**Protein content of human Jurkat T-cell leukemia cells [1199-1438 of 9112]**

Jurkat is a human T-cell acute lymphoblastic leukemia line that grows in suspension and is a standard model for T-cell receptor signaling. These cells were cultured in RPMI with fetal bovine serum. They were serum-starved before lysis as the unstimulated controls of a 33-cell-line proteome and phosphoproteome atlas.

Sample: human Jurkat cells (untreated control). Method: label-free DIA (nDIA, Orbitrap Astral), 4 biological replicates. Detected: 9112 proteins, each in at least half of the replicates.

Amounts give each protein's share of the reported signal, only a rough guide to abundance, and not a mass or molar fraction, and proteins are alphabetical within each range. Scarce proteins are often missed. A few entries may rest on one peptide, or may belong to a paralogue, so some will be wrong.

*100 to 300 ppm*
gene,protein name
ABCD3,ATP-binding cassette sub-family D member 3
ABCF2,ATP-binding cassette sub-family F member 2
ABHD10,"Palmitoyl-protein thioesterase ABHD10, mitochondrial"
ACO1,Cytoplasmic aconitate hydratase
ACOT13,Acyl-coenzyme A thioesterase 13
ACSL3,Fatty acid CoA ligase Acsl3
ADAR,Double-stranded RNA-specific adenosine deaminase
ADGB,Androglobin
ADISSP,Adipose-secreted signaling protein
AKR7A2,Aflatoxin B1 aldehyde reductase member 2
ALDH5A1,"Succinate-semialdehyde dehydrogenase, mitochondrial"
AP1G1,AP-1 complex subunit gamma-1
AP2M1,AP-2 complex subunit mu
AP3B1,AP-3 complex subunit beta-1
ARL1,ADP-ribosylation factor-like protein 1
ARL2,ADP-ribosylation factor-like protein 2
ASH1L,Histone-lysine N-methyltransferase ASH1L
ATL3,Atlastin-3
ATP6V1E1,V-type proton ATPase subunit E 1
ATXN2L,Ataxin-2-like protein
BAZ1B,Tyrosine-protein kinase BAZ1B
BCCIP,BRCA2 and CDKN1A-interacting protein
BOP1,Ribosome biogenesis protein BOP1
BYSL,Bystin
CCDC124,Coiled-coil domain-containing protein 124
CD2AP,CD2-associated protein
CD48,CD48 antigen
CDC73,Parafibromin
CERS2,Ceramide synthase 2
CFAP46,Cilia- and flagella-associated protein 46
CHERP,Calcium homeostasis endoplasmic reticulum protein
CHLSN,Protein cholesin
CHMP4B,Charged multivesicular body protein 4b
CIAPIN1,Anamorsin
CLIC4,Chloride intracellular channel protein 4
CLINT1,Clathrin interactor 1
CNIH4,Protein cornichon homolog 4
COPG1,Coatomer subunit gamma-1
COPS4,COP9 signalosome complex subunit 4
CPNE3,Copine-3
CPSF7,Cleavage and polyadenylation specificity factor subunit 7
CPT1A,"Carnitine O-palmitoyltransferase 1, liver isoform"
CSTF2,Cleavage stimulation factor subunit 2
CTBP1,C-terminal-binding protein 1
CUL3,Cullin-3
CUL4A,Cullin-4A
CYC1,"Cytochrome c1, heme protein, mitochondrial"
DAP3,Small ribosomal subunit protein mS29
DCPS,m7GpppX diphosphatase
DCUN1D5,DCN1-like protein 5
DCXR,L-xylulose reductase
DDI2,Protein DDI1 homolog 2
DDX23,Probable ATP-dependent RNA helicase DDX23
DDX42,ATP-dependent RNA helicase DDX42
DDX46,Probable ATP-dependent RNA helicase DDX46
DFFA,DNA fragmentation factor subunit alpha
DHCR7,7-dehydrocholesterol reductase
DIMT1,Dimethyladenosine transferase
DIS3,Exosome complex exonuclease RRP44
DLST,"Dihydrolipoyllysine-residue succinyltransferase component of 2-oxoglutarate dehydrogenase complex, mitochondrial"
DNAJA3,"DnaJ homolog subfamily A member 3, mitochondrial"
DNPH1,5-hydroxymethyl-dUMP N-hydrolase
DRG1,Developmentally-regulated GTP-binding protein 1
DYNC1I2,Cytoplasmic dynein 1 intermediate chain 2
DYNC1LI1,Cytoplasmic dynein 1 light intermediate chain 1
DYNLRB1,Dynein light chain roadblock-type 1
EIF2A,Eukaryotic translation initiation factor 2A
ERLIN2,Erlin-2
ESYT2,Extended synaptotagmin-2
FAM3C,Protein FAM3C
FIP1L1,Pre-mRNA 3'-end-processing factor FIP1
FLII,Protein flightless-1 homolog
FLNC,Filamin-C
FXR1,RNA-binding protein FXR1
GCLC,Glutamate--cysteine ligase catalytic subunit
GFM1,"Elongation factor G, mitochondrial"
GFUS,GDP-L-fucose synthase
GMDS,"GDP-mannose 4,6 dehydratase"
GNAI3,Guanine nucleotide-binding protein G(i) subunit alpha-3
GNAQ,Guanine nucleotide-binding protein G(q) subunit alpha
GRB2,Growth factor receptor-bound protein 2
GRWD1,Glutamate-rich WD repeat-containing protein 1
GSPT2,Eukaryotic peptide chain release factor GTP-binding subunit ERF3B
GTF2F2,General transcription factor IIF subunit 2
GTPBP4,GTP-binding protein 4
HCLS1,Hematopoietic lineage cell-specific protein
HDAC2,Histone deacetylase 2
HDLBP,Vigilin
HIBADH,"3-hydroxyisobutyrate dehydrogenase, mitochondrial"
HLA-A,"HLA class I histocompatibility antigen, A alpha chain"
HSPBP1,Hsp70-binding protein 1
IARS2,"Isoleucine--tRNA ligase, mitochondrial"
IFT25,Intraflagellar transport protein 25 homolog
IK,Protein Red
IMP4,U3 small nucleolar ribonucleoprotein protein IMP4
IPO9,Importin-9
ITPA,Inosine triphosphate pyrophosphatase
KIF11,Kinesin-like protein KIF11
KIF5B,Kinesin-1 heavy chain
KPNA3,Importin subunit alpha-4
LAMTOR1,Ragulator complex protein LAMTOR1
LAMTOR5,Ragulator complex protein LAMTOR5
LANCL1,Glutathione S-transferase LANCL1
LIMA1,LIM domain and actin-binding protein 1
LMAN1,Protein ERGIC-53
LONP1,"Lon protease homolog, mitochondrial"
LYAR,Cell growth-regulating nucleolar protein
MAD2L1,Mitotic spindle assembly checkpoint protein MAD2A
MAIP1,"m-AAA protease-interacting protein 1, mitochondrial"
MANF,Mesencephalic astrocyte-derived neurotrophic factor
MAP1B,Microtubule-associated protein 1B
MAP4K4,Mitogen-activated protein kinase kinase kinase kinase 4
MIEN1,Migration and invasion enhancer 1
MIX23,Protein MIX23
MPDU1,Mannose-P-dolichol utilization defect 1 protein
MRPL11,Large ribosomal subunit protein uL11m
MRPL45,Large ribosomal subunit protein mL45
MTDH,Protein LYRIC
MTREX,Exosome RNA helicase MTR4
MYDGF,Myeloid-derived growth factor
MZB1,Marginal zone B- and B1-cell-specific protein
NAA15,"N-alpha-acetyltransferase 15, NatA auxiliary subunit"
NAXE,NAD(P)H-hydrate epimerase
NDUFA10,"NADH dehydrogenase [ubiquinone] 1 alpha subcomplex subunit 10, mitochondrial"
NDUFA13,NADH dehydrogenase [ubiquinone] 1 alpha subcomplex subunit 13
NDUFA6,NADH dehydrogenase [ubiquinone] 1 alpha subcomplex subunit 6
NDUFA9,"NADH dehydrogenase [ubiquinone] 1 alpha subcomplex subunit 9, mitochondrial"
NDUFAB1,"Acyl carrier protein, mitochondrial"
NDUFAF3,NADH dehydrogenase [ubiquinone] 1 alpha subcomplex assembly factor 3
NDUFB10,NADH dehydrogenase [ubiquinone] 1 beta subcomplex subunit 10
NDUFB4,NADH dehydrogenase [ubiquinone] 1 beta subcomplex subunit 4
NDUFS1,"NADH-ubiquinone oxidoreductase 75 kDa subunit, mitochondrial"
NDUFS4,"NADH dehydrogenase [ubiquinone] iron-sulfur protein 4, mitochondrial"
NDUFV2,"NADH dehydrogenase [ubiquinone] flavoprotein 2, mitochondrial"
NENF,Neudesin
NIFK,MKI67 FHA domain-interacting nucleolar phosphoprotein
NIPSNAP1,Protein NipSnap homolog 1
NIPSNAP3A,Protein NipSnap homolog 3A
NNT,"NAD(P) transhydrogenase, mitochondrial"
NOMO2,BOS complex subunit NOMO2
NRDC,Nardilysin
NSF,Vesicle-fusing ATPase
NTPCR,Cancer-related nucleoside-triphosphatase
NUMA1,Nuclear mitotic apparatus protein 1
NUP205,Nuclear pore complex protein Nup205
NUP210,Nuclear pore membrane glycoprotein 210
NUP50,Nuclear pore complex protein Nup50
NUP62,Nuclear pore glycoprotein p62
OCIAD1,OCIA domain-containing protein 1
OSBP,Oxysterol-binding protein 1
OSBPL10,Oxysterol-binding protein-related protein 10
PARD6G,Partitioning defective 6 homolog gamma
PAXBP1,PAX3- and PAX7-binding protein 1
PCNP,PEST proteolytic signal-containing nuclear protein
PDE12,"2',5'-phosphodiesterase 12"
PES1,Pescadillo homolog
PGM1,Phosphoglucomutase-1
PHF5A,PHD finger-like domain-containing protein 5A
PLIN3,Perilipin-3
PLS3,Plastin-3
POLR2E,"DNA-directed RNA polymerases I, II, and III subunit RPABC1"
PPAT,Amidophosphoribosyltransferase
PPME1,Protein phosphatase methylesterase 1
PPP2R1B,Serine/threonine-protein phosphatase 2A 65 kDa regulatory subunit A beta isoform
PPP2R5D,Serine/threonine-protein phosphatase 2A 56 kDa regulatory subunit delta isoform
PRPF31,U4/U6 small nuclear ribonucleoprotein Prp31
PRPF4,U4/U6 small nuclear ribonucleoprotein Prp4
PRXL2A,Peroxiredoxin-like 2A
PSPC1,Paraspeckle component 1
PUS1,Pseudouridylate synthase 1 homolog
PYGB,"Glycogen phosphorylase, brain form"
RAB21,Ras-related protein Rab-21
RAB27B,Ras-related protein Rab-27B
RAB6B,Ras-related protein Rab-6B
RALA,Ras-related protein Ral-A
RANBP3,Ran-binding protein 3
RAP1GDS1,Rap1 GTPase-GDP dissociation stimulator 1
RBM25,RNA-binding protein 25
RBM28,RNA-binding protein 28
RDH11,Retinol dehydrogenase 11
RFC2,Replication factor C subunit 2
RHEB,GTP-binding protein Rheb
RO60,RNA-binding protein RO60
RPIA,Ribose-5-phosphate isomerase
RPS4Y1,"Small ribosomal subunit protein eS4, Y isoform 1"
RRS1,Ribosome biogenesis regulatory protein homolog
SAP18,Histone deacetylase complex subunit SAP18
SASH3,SAM and SH3 domain-containing protein 3
SEPTIN6,Septin-6
SF3B4,Splicing factor 3B subunit 4
SH2D1A,SH2 domain-containing protein 1A
SH3BGRL3,SH3 domain-binding glutamic acid-rich-like protein 3
SLC29A1,Equilibrative nucleoside transporter 1
SMARCB1,SWI/SNF-related matrix-associated actin-dependent regulator of chromatin subfamily B member 1
SNRPF,Small nuclear ribonucleoprotein F
SNX3,Sorting nexin-3
SNX5,Sorting nexin-5
SON,Protein SON
SPCS2,Signal peptidase complex subunit 2
SRP54,Signal recognition particle subunit SRP54
SRP68,Signal recognition particle subunit SRP68
SRP72,Signal recognition particle subunit SRP72
SRSF11,Serine/arginine-rich splicing factor 11
SRSF5,Serine/arginine-rich splicing factor 5
STK39,STE20/SPS1-related proline-alanine-rich protein kinase
STT3B,Dolichyl-diphosphooligosaccharide--protein glycosyltransferase subunit STT3B
STX7,Syntaxin-7
SUPT4H1,Transcription elongation factor SPT4
TBL3,Transducin beta-like protein 3
TCERG1,Transcription elongation regulator 1
TFAM,"Transcription factor A, mitochondrial"
THOC2,THO complex subunit 2
THYN1,Thymocyte nuclear protein 1
TIAL1,Nucleolysin TIAR
TIMM13,Mitochondrial import inner membrane translocase subunit Tim13
TIPRL,TIP41-like protein
TM9SF3,Transmembrane 9 superfamily member 3
TMOD3,Tropomodulin-3
TMX2,Thioredoxin-related transmembrane protein 2
TPR,Nucleoprotein TPR
TRAPPC3,Trafficking protein particle complex subunit 3
TRIR,Telomerase RNA component interacting RNase
TRMT10C,tRNA methyltransferase 10 homolog C
TRMT112,Multifunctional methyltransferase subunit TRM112-like protein
TXLNA,Alpha-taxilin
UBA6,Ubiquitin-like modifier-activating enzyme 6
UBAP2L,Ubiquitin-associated protein 2-like
UBE2V2,Ubiquitin-conjugating enzyme E2 variant 2
UBQLN1,Ubiquilin-1
UBR4,E3 ubiquitin-protein ligase UBR4
UFD1,Ubiquitin recognition factor in ER-associated degradation protein 1
UPF1,Regulator of nonsense transcripts 1
UROD,Uroporphyrinogen decarboxylase
USP39,Ubiquitin carboxyl-terminal hydrolase 39
VMA21,Vacuolar ATPase assembly integral membrane protein VMA21
VPS29,Vacuolar protein sorting-associated protein 29
VRK1,Serine/threonine-protein kinase VRK1
VTA1,Vacuolar protein sorting-associated protein VTA1 homolog
YTHDF3,YTH domain-containing family protein 3
ZRANB2,Zinc finger Ran-binding domain-containing protein 2